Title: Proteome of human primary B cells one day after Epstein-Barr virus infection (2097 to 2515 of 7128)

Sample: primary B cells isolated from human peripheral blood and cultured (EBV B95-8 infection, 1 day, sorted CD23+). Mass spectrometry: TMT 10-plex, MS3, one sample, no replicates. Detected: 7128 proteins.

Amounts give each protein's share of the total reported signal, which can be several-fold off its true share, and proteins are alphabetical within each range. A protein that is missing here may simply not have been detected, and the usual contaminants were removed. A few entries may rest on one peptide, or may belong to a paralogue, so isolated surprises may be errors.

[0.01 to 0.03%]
* AARS2 – Alanine--tRNA ligase, mitochondrial
* AASDHPPT – L-aminoadipate-semialdehyde dehydrogenase-phosphopantetheinyl transferase
* ABHD14B – Putative protein-lysine deacylase ABHD14B
* ABL1 – Tyrosine-protein kinase ABL1
* ACAT2 – Acetyl-CoA acetyltransferase, cytosolic
* ACOT1 – Acyl-coenzyme A thioesterase 1
* ACSL5 – Long-chain-fatty-acid--CoA ligase 5
* ACTR1A – Alpha-centractin
* ADD1 – Alpha-adducin
* AFF3 – AF4/FMR2 family member 3
* AGO2 – Protein argonaute-2
* AHCYL2 – Adenosylhomocysteinase 3
* AIP – AH receptor-interacting protein
* AKR7A2 – Aflatoxin B1 aldehyde reductase member 2
* ANAPC7 – Anaphase-promoting complex subunit 7
* ANKLE2 – Ankyrin repeat and LEM domain-containing protein 2
* ANKRD13A – Ankyrin repeat domain-containing protein 13A
* APOBEC3G – DNA dC->dU-editing enzyme APOBEC-3G
* APOBR – Apolipoprotein B receptor
* APRT – Adenine phosphoribosyltransferase
* ARHGAP5 – Rho GTPase-activating protein 5
* ARL6IP5 – PRA1 family protein 3
* ARMC8 – Armadillo repeat-containing protein 8
* ASMTL – Probable bifunctional dTTP/UTP pyrophosphatase/methyltransferase protein
* ASXL2 – Putative Polycomb group protein ASXL2
* ATAD2B – ATPase family AAA domain-containing protein 2B
* ATG4C – Cysteine protease ATG4C
* ATP13A1 – Endoplasmic reticulum transmembrane helix translocase
* ATP5PD – ATP synthase peripheral stalk subunit d, mitochondrial
* ATXN10 – Ataxin-10
* BACH2 – Transcription regulator protein BACH2
* BAZ2A – Bromodomain adjacent to zinc finger domain protein 2A
* BCOR – BCL-6 corepressor
* BECN1 – Beclin-1
* BOP1 – Ribosome biogenesis protein BOP1
* BZW2 – eIF5-mimic protein 1
* C11orf68 – UPF0696 protein C11orf68
* C17orf75 – Protein Njmu-R1
* C2CD5 – C2 domain-containing protein 5
* C3 – Complement C3
* CARS2 – Probable cysteine--tRNA ligase, mitochondrial
* CASP1 – Caspase-1
* CASP4 – Caspase-4
* CBL – E3 ubiquitin-protein ligase CBL
* CBX1 – Chromobox protein homolog 1
* CCDC137 – Coiled-coil domain-containing protein 137
* CCDC50 – Coiled-coil domain-containing protein 50
* CD2BP2 – CD2 antigen cytoplasmic tail-binding protein 2
* CD40 – Tumor necrosis factor receptor superfamily member 5
* CD55 – Complement decay-accelerating factor
* CD79A – B-cell antigen receptor complex-associated protein alpha chain
* CDC27 – Cell division cycle protein 27 homolog
* CDK14 – Cyclin-dependent kinase 14
* CDK5RAP2 – CDK5 regulatory subunit-associated protein 2
* CDV3 – Protein CDV3 homolog
* CENPV – Centromere protein V
* CEP120 – Centrosomal protein of 120 kDa
* CGGBP1 – CGG triplet repeat-binding protein 1
* CHEK2 – Serine/threonine-protein kinase Chk2
* CHLSN – Protein cholesin
* CHMP7 – Charged multivesicular body protein 7
* CISD1 – CDGSH iron-sulfur domain-containing protein 1
* CLCC1 – Chloride channel CLIC-like protein 1
* CLCN7 – H(+)/Cl(-) exchange transporter 7
* CLPB – Mitochondrial disaggregase
* CLPX – ATP-dependent clpX-like chaperone, mitochondrial
* CLUH – Clustered mitochondria protein homolog
* CMPK1 – UMP-CMP kinase
* CNNM4 – Metal transporter CNNM4
* CNOT2 – CCR4-NOT transcription complex subunit 2
* CNOT3 – CCR4-NOT transcription complex subunit 3
* COG2 – Conserved oligomeric Golgi complex subunit 2
* COG3 – Conserved oligomeric Golgi complex subunit 3
* COPS4 – COP9 signalosome complex subunit 4
* COQ5 – 2-methoxy-6-polyprenyl-1,4-benzoquinol methylase, mitochondrial
* COQ7 – NADPH-dependent 3-demethoxyubiquinone 3-hydroxylase, mitochondrial
* COX6B1 – Cytochrome c oxidase subunit 6B1
* CPNE1 – Copine-1
* CPSF4 – Cleavage and polyadenylation specificity factor subunit 4
* CRIP1 – Cysteine-rich protein 1
* CRKL – Crk-like protein
* CSTF2 – Cleavage stimulation factor subunit 2
* CTDSPL2 – CTD small phosphatase-like protein 2
* CXXC1 – CXXC-type zinc finger protein 1
* CYBA – Cytochrome b-245 light chain
* CYRIA – CYFIP-related Rac1 interactor A
* DBI – Acyl-CoA-binding protein
* DCP1A – mRNA-decapping enzyme 1A
* DDX31 – ATP-dependent DNA helicase DDX31
* DDX47 – Probable ATP-dependent RNA helicase DDX47
* DENND4C – DENN domain-containing protein 4C
* DHX36 – ATP-dependent DNA/RNA helicase DHX36
* DHX57 – Putative ATP-dependent RNA helicase DHX57
* DIS3L2 – DIS3-like exonuclease 2
* DLGAP4 – Disks large-associated protein 4
* DNAAF10 – Dynein axonemal assembly factor 10
* DNAJA2 – DnaJ homolog subfamily A member 2
* DNAJC10 – DnaJ homolog subfamily C member 10
* DNMT3A – DNA (cytosine-5)-methyltransferase 3A
* DNPEP – Aspartyl aminopeptidase
* DPYD – Dihydropyrimidine dehydrogenase [NADP(+)]
* DRAP1 – Dr1-associated corepressor
* DUS3L – tRNA-dihydrouridine(47) synthase [NAD(P)(+)]-like
* EEF1B2 – Elongation factor 1-beta
* EEF1E1 – Eukaryotic translation elongation factor 1 epsilon-1
* EFR3A – Protein EFR3 homolog A
* EIF4H – Eukaryotic translation initiation factor 4H
* ELAC2 – Zinc phosphodiesterase ELAC protein 2
* ELP3 – Elongator complex protein 3
* ELP4 – Elongator complex protein 4
* EMD – Emerin
* ENO3 – Beta-enolase
* ENY2 – Transcription and mRNA export factor ENY2
* EPB41L3 – Band 4.1-like protein 3
* EPN1 – Epsin-1
* ERCC5 – DNA excision repair protein ERCC-5
* ERCC6 – DNA excision repair protein ERCC-6
* ERH – Enhancer of rudimentary homolog
* ESF1 – ESF1 homolog
* EXOC2 – Exocyst complex component 2
* FAM32A – Protein FAM32A
* FAM3C – Protein FAM3C
* FAM91A1 – Protein FAM91A1
* FDFT1 – Squalene synthase
* FECH – Ferrochelatase, mitochondrial
* FGD2 – FYVE, RhoGEF and PH domain-containing protein 2
* FGR – Tyrosine-protein kinase Fgr
* FHL1 – Four and a half LIM domains protein 1
* FIBP – Acidic fibroblast growth factor intracellular-binding protein
* FLI1 – Friend leukemia integration 1 transcription factor
* FNBP4 – Formin-binding protein 4
* FYTTD1 – UAP56-interacting factor
* GABARAP – Gamma-aminobutyric acid receptor-associated protein
* GALT – Galactose-1-phosphate uridylyltransferase
* GANC – Neutral alpha-glucosidase C
* GBP2 – Guanylate-binding protein 2
* GCA – Grancalcin
* GCDH – Glutaryl-CoA dehydrogenase, mitochondrial
* GFER – FAD-linked sulfhydryl oxidase ALR
* GGCT – Gamma-glutamylcyclotransferase
* GNAS – Guanine nucleotide-binding protein G(s) subunit alpha isoforms XLas
* GNPDA2 – Glucosamine-6-phosphate deaminase 2
* GOLGA5 – Golgin subfamily A member 5
* GTF2E1 – General transcription factor IIE subunit 1
* GTPBP6 – Putative GTP-binding protein 6
* H6PD – GDH/6PGL endoplasmic bifunctional protein
* HAUS6 – HAUS augmin-like complex subunit 6
* HBS1L – HBS1-like protein
* HDHD2 – Haloacid dehalogenase-like hydrolase domain-containing protein 2
* HIRIP3 – HIRA-interacting protein 3
* HIVEP2 – Transcription factor HIVEP2
* HLA-DPB1 – HLA class II histocompatibility antigen, DP beta 1 chain
* HMGCR – 3-hydroxy-3-methylglutaryl-coenzyme A reductase
* HMGCS1 – Hydroxymethylglutaryl-CoA synthase, cytoplasmic
* HMGN5 – High mobility group nucleosome-binding domain-containing protein 5
* HSD17B12 – Very-long-chain 3-oxoacyl-CoA reductase
* ICAM1 – Intercellular adhesion molecule 1
* IFIT5 – Interferon-induced protein with tetratricopeptide repeats 5
* IKBKB – Inhibitor of nuclear factor kappa-B kinase subunit beta
* IKBKG – NF-kappa-B essential modulator
* ILF2 – Interleukin enhancer-binding factor 2
* INPP5F – Phosphatidylinositide phosphatase SAC2
* INTS12 – Integrator complex subunit 12
* INTS6 – Integrator complex subunit 6
* IRF4 – Interferon regulatory factor 4
* ISG20L2 – Interferon-stimulated 20 kDa exonuclease-like 2
* JADE1 – Protein Jade-1
* JUND – Transcription factor JunD
* KAT8 – Histone acetyltransferase KAT8
* KLC4 – Kinesin light chain 4
* KLHL36 – Kelch-like protein 36
* KMT2B – Histone-lysine N-methyltransferase 2B
* KPNA1 – Importin subunit alpha-5
* LANCL1 – Glutathione S-transferase LANCL1
* LARP4 – La-related protein 4
* LARP4B – La-related protein 4B
* LARS2 – Leucine--tRNA ligase, mitochondrial
* LAS1L – Ribosomal biogenesis protein LAS1L
* LEMD2 – LEM domain-containing protein 2
* LEMD3 – Inner nuclear membrane protein Man1
* LENG8 – Leukocyte receptor cluster member 8
* LEO1 – RNA polymerase-associated protein LEO1
* LGALS9 – Galectin-9
* LIG1 – DNA ligase 1
* LIG4 – DNA ligase 4
* LIMS1 – LIM and senescent cell antigen-like-containing domain protein 1
* LPIN1 – Phosphatidate phosphatase LPIN1
* LRCH4 – Leucine-rich repeat and calponin homology domain-containing protein 4
* LRRC59 – Leucine-rich repeat-containing protein 59
* LRWD1 – Leucine-rich repeat and WD repeat-containing protein 1
* LSM2 – U6 snRNA-associated Sm-like protein LSm2
* LSM4 – U6 snRNA-associated Sm-like protein LSm4
* M6PR – Cation-dependent mannose-6-phosphate receptor
* MAP2K7 – Dual specificity mitogen-activated protein kinase kinase 7
* MAP3K7 – Mitogen-activated protein kinase kinase kinase 7
* MAP4K1 – Mitogen-activated protein kinase kinase kinase kinase 1
* MAPK14 – Mitogen-activated protein kinase 14
* MAT2A – S-adenosylmethionine synthase isoform type-2
* MDM1 – Nuclear protein MDM1
* MED17 – Mediator of RNA polymerase II transcription subunit 17
* METAP1 – Methionine aminopeptidase 1
* METAP2 – Methionine aminopeptidase 2
* METTL14 – N(6)-adenosine-methyltransferase non-catalytic subunit METTL14
* MGMT – Methylated-DNA--protein-cysteine methyltransferase
* MMAA – Methylmalonic aciduria type A protein, mitochondrial
* MPG – DNA-3-methyladenine glycosylase
* MRPL15 – Large ribosomal subunit protein uL15m
* MRPL19 – Large ribosomal subunit protein bL19m
* MRPS15 – Small ribosomal subunit protein uS15m
* MRPS26 – Small ribosomal subunit protein mS26
* MRPS35 – Small ribosomal subunit protein mS35
* MSH3 – DNA mismatch repair protein Msh3
* MT-ATP8 – ATP synthase F(0) complex subunit 8
* MTHFD1L – Monofunctional C1-tetrahydrofolate synthase, mitochondrial
* MTO1 – 5-taurinomethyluridine-[tRNA] synthase subunit MTO1, mitochondrial
* MYEF2 – Myelin expression factor 2
* MYL6B – Myosin light chain 6B
* N4BP1 – NEDD4-binding protein 1
* NAA16 – N-alpha-acetyltransferase 16, NatA auxiliary subunit
* NANS – N-acetylneuraminate-9-phosphate synthase
* NCBP2 – Nuclear cap-binding protein subunit 2
* NCOA2 – Nuclear receptor coactivator 2
* NDUFA6 – NADH dehydrogenase [ubiquinone] 1 alpha subcomplex subunit 6
* NDUFB10 – NADH dehydrogenase [ubiquinone] 1 beta subcomplex subunit 10
* NDUFC2 – NADH dehydrogenase [ubiquinone] 1 subunit C2
* NDUFS6 – NADH dehydrogenase [ubiquinone] iron-sulfur protein 6, mitochondrial
* NEDD1 – Protein NEDD1
* NELFE – Negative elongation factor E
* NFS1 – Cysteine desulfurase
* NFXL1 – NF-X1-type zinc finger protein NFXL1
* NHLRC2 – NHL repeat-containing protein 2
* NIBAN3 – Protein Niban 3
* NIF3L1 – NIF3-like protein 1
* NMD3 – 60S ribosomal export protein NMD3
* NOL6 – Nucleolar protein 6
* NOM1 – Nucleolar MIF4G domain-containing protein 1
* NPLOC4 – Nuclear protein localization protein 4 homolog
* NPTN – Neuroplastin
* NSD2 – Histone-lysine N-methyltransferase NSD2
* NSMCE3 – Non-structural maintenance of chromosomes element 3 homolog
* NT5C – 5'(3')-deoxyribonucleotidase, cytosolic type
* NUDT3 – Diphosphoinositol polyphosphate phosphohydrolase 1
* ODF2 – Outer dense fiber protein 2
* OS9 – Protein OS-9
* OSGEP – tRNA N6-adenosine threonylcarbamoyltransferase
* OXR1 – Oxidation resistance protein 1
* PAN2 – PAN2-PAN3 deadenylation complex catalytic subunit PAN2
* PAN3 – PAN2-PAN3 deadenylation complex subunit PAN3
* PAPSS1 – Bifunctional 3'-phosphoadenosine 5'-phosphosulfate synthase 1
* PARG – Poly(ADP-ribose) glycohydrolase
* PARN – Poly(A)-specific ribonuclease PARN
* PARP10 – Protein mono-ADP-ribosyltransferase PARP10
* PCID2 – PCI domain-containing protein 2
* PDCD10 – Programmed cell death protein 10
* PDHX – Pyruvate dehydrogenase protein X component, mitochondrial
* PEAK1 – Inactive tyrosine-protein kinase PEAK1
* PGGT1B – Geranylgeranyl transferase type-1 subunit beta
* PHF20L1 – PHD finger protein 20-like protein 1
* PIAS4 – E3 SUMO-protein ligase PIAS4
* PIBF1 – Progesterone-induced-blocking factor 1
* PIK3C3 – Phosphatidylinositol 3-kinase catalytic subunit type 3
* PMM2 – Phosphomannomutase 2
* PMPCA – Mitochondrial-processing peptidase subunit alpha
* POLD1 – DNA polymerase delta catalytic subunit
* POLR3B – DNA-directed RNA polymerase III subunit RPC2
* POLR3D – DNA-directed RNA polymerase III subunit RPC4
* POLR3E – DNA-directed RNA polymerase III subunit RPC5
* POM121 – Nuclear envelope pore membrane protein POM 121
* PPAN – Suppressor of SWI4 1 homolog
* PPIG – Peptidyl-prolyl cis-trans isomerase G
* PPIL4 – Peptidyl-prolyl cis-trans isomerase-like 4
* PPIP5K2 – Inositol hexakisphosphate and diphosphoinositol-pentakisphosphate kinase 2
* PPM1G – Protein phosphatase 1G
* PPP1CC – Serine/threonine-protein phosphatase PP1-gamma catalytic subunit
* PPP1R12C – Protein phosphatase 1 regulatory subunit 12C
* PPP6R1 – Serine/threonine-protein phosphatase 6 regulatory subunit 1
* PRPF31 – U4/U6 small nuclear ribonucleoprotein Prp31
* PRPF39 – Pre-mRNA-processing factor 39
* PRPSAP1 – Phosphoribosyl pyrophosphate synthase-associated protein 1
* PSME4 – Proteasome activator complex subunit 4
* PTER – N-acetyltaurine hydrolase
* PYGL – Glycogen phosphorylase, liver form
* PYM1 – Partner of Y14 and mago
* RAB11B – Ras-related protein Rab-11B
* RAB4B – Ras-related protein Rab-4B
* RAD54L2 – Helicase ARIP4
* RAI1 – Retinoic acid-induced protein 1
* RBCK1 – RanBP-type and C3HC4-type zinc finger-containing protein 1
* RBM3 – RNA-binding protein 3
* RBM4 – RNA-binding protein 4
* RBM5 – RNA-binding protein 5
* RELB – Transcription factor RelB
* REPS1 – RalBP1-associated Eps domain-containing protein 1
* RERE – Arginine-glutamic acid dipeptide repeats protein
* RHOC – Rho-related GTP-binding protein RhoC
* RIOX2 – Ribosomal oxygenase 2
* RNASEH2B – Ribonuclease H2 subunit B
* RNASEL – 2-5A-dependent ribonuclease
* RPIA – Ribose-5-phosphate isomerase
* RPL23 – Large ribosomal subunit protein uL14
* RPL30 – Large ribosomal subunit protein eL30
* RPL35 – Large ribosomal subunit protein uL29
* RPP38 – Ribonuclease P protein subunit p38
* RPS19 – Small ribosomal subunit protein eS19
* RPS26 – Small ribosomal subunit protein eS26
* RPS27A – Ubiquitin-ribosomal protein eS31 fusion protein
* RPUSD2 – Pseudouridylate synthase RPUSD2
* RRAGC – Ras-related GTP-binding protein C
* RREB1 – Ras-responsive element-binding protein 1
* RRS1 – Ribosome biogenesis regulatory protein homolog
* RSBN1 – Lysine-specific demethylase 9
* RSRC2 – Arginine/serine-rich coiled-coil protein 2
* RUBCN – Run domain Beclin-1-interacting and cysteine-rich domain-containing protein
* SAAL1 – Protein SAAL1
* SAMM50 – Sorting and assembly machinery component 50 homolog
* SAP30L – Histone deacetylase complex subunit SAP30L
* SCFD1 – Sec1 family domain-containing protein 1
* SDR39U1 – Epimerase family protein SDR39U1
* SEC13 – Protein SEC13 homolog
* SEC14L1 – SEC14-like protein 1
* SEMA4B – Semaphorin-4B
* SENP6 – Sentrin-specific protease 6
* SETD3 – Actin-histidine N-methyltransferase
* SFN – 14-3-3 protein sigma
* SGTA – Small glutamine-rich tetratricopeptide repeat-containing protein alpha
* SIK3 – Serine/threonine-protein kinase SIK3
* SIKE1 – Suppressor of IKBKE 1
* SKIC2 – Superkiller complex protein 2
* SLAIN2 – SLAIN motif-containing protein 2
* SLFN5 – Schlafen family member 5
* SMARCAL1 – SWI/SNF-related matrix-associated actin-dependent regulator of chromatin subfamily A-like protein 1
* SMC2 – Structural maintenance of chromosomes protein 2
* SMG8 – Nonsense-mediated mRNA decay factor SMG8
* SMNDC1 – Survival of motor neuron-related-splicing factor 30
* SNRNP27 – U4/U6.U5 small nuclear ribonucleoprotein 27 kDa protein
* SNRPB2 – U2 small nuclear ribonucleoprotein B''
* SNX8 – Sorting nexin-8
* SNX9 – Sorting nexin-9
* SOS2 – Son of sevenless homolog 2
* SP1 – Transcription factor Sp1
* SP3 – Transcription factor Sp3
* SPART – Spartin
* SQLE – Squalene monooxygenase
* SQSTM1 – Sequestosome-1
* SRSF10 – Serine/arginine-rich splicing factor 10
* SRSF5 – Serine/arginine-rich splicing factor 5
* SSR3 – Translocon-associated protein subunit gamma
* STOML2 – Stomatin-like protein 2, mitochondrial
* STRAP – Serine-threonine kinase receptor-associated protein
* STRIP1 – Striatin-interacting protein 1
* STRN3 – Striatin-3
* SUGP1 – SURP and G-patch domain-containing protein 1
* TACC1 – Transforming acidic coiled-coil-containing protein 1
* TAF1 – Transcription initiation factor TFIID subunit 1
* TAF2 – Transcription initiation factor TFIID subunit 2
* TAF4 – Transcription initiation factor TFIID subunit 4
* TANK – TRAF family member-associated NF-kappa-B activator
* TAOK1 – Serine/threonine-protein kinase TAO1
* TAP2 – Antigen peptide transporter 2
* TATDN1 – Deoxyribonuclease TATDN1
* TBC1D10A – TBC1 domain family member 10A
* TBCB – Tubulin-folding cofactor B
* TCEAL4 – Transcription elongation factor A protein-like 4
* TCF12 – Transcription factor 12
* TGS1 – Trimethylguanosine synthase
* TIMM10 – Mitochondrial import inner membrane translocase subunit Tim10
* TK1 – Thymidine kinase, cytosolic
* TLK2 – Serine/threonine-protein kinase tousled-like 2
* TMED10 – Transmembrane emp24 domain-containing protein 10
* TMEM214 – Transmembrane protein 214
* TMOD2 – Tropomodulin-2
* TNFAIP3 – Tumor necrosis factor alpha-induced protein 3
* TNFRSF13C – Tumor necrosis factor receptor superfamily member 13C
* TNIP2 – TNFAIP3-interacting protein 2
* TNPO3 – Transportin-3
* TRAPPC4 – Trafficking protein particle complex subunit 4
* TRAPPC6B – Trafficking protein particle complex subunit 6B
* TRIM21 – E3 ubiquitin-protein ligase TRIM21
* TRIR – Telomerase RNA component interacting RNase
* TRMT1 – tRNA (guanine(26)-N(2))-dimethyltransferase
* TRMT6 – tRNA (adenine(58)-N(1))-methyltransferase non-catalytic subunit TRM6
* TRUB1 – Pseudouridylate synthase TRUB1
* TSN – Translin
* UBE2I – SUMO-conjugating enzyme UBC9
* UBE2Z – Ubiquitin-conjugating enzyme E2 Z
* UBR7 – Putative E3 ubiquitin-protein ligase UBR7
* UBXN1 – UBX domain-containing protein 1
* UMPS – Uridine 5'-monophosphate synthase
* UPF3A – Regulator of nonsense transcripts 3A
* UQCRC1 – Cytochrome b-c1 complex subunit 1, mitochondrial
* USP15 – Ubiquitin carboxyl-terminal hydrolase 15
* USP25 – Ubiquitin carboxyl-terminal hydrolase 25
* USP34 – Ubiquitin carboxyl-terminal hydrolase 34
* UTP11 – Probable U3 small nucleolar RNA-associated protein 11
* UTP18 – U3 small nucleolar RNA-associated protein 18 homolog
* VPS26B – Vacuolar protein sorting-associated protein 26B
* VPS37B – Vacuolar protein sorting-associated protein 37B
* VPS45 – Vacuolar protein sorting-associated protein 45
* VPS52 – Vacuolar protein sorting-associated protein 52 homolog
* WARS2 – Tryptophan--tRNA ligase, mitochondrial
* WASHC4 – WASH complex subunit 4
* WDR3 – WD repeat-containing protein 3
* WDR37 – WD repeat-containing protein 37
* WDR43 – WD repeat-containing protein 43
* WDR59 – GATOR2 complex protein WDR59
* WDR91 – WD repeat-containing protein 91
* XPO4 – Exportin-4
* YTHDF2 – YTH domain-containing family protein 2
* YTHDF3 – YTH domain-containing family protein 3
* ZBTB21 – Zinc finger and BTB domain-containing protein 21
* ZC3H8 – Zinc finger CCCH domain-containing protein 8
* ZMYM3 – Zinc finger MYM-type protein 3
* ZNF148 – Zinc finger protein 148
* ZNF217 – Zinc finger protein 217
* ZNF24 – Zinc finger protein 24
* ZNF280C – Zinc finger protein 280C
* ZNF384 – Zinc finger protein 384
* ZNF512B – Zinc finger protein 512B
* ZNF574 – Zinc finger protein 574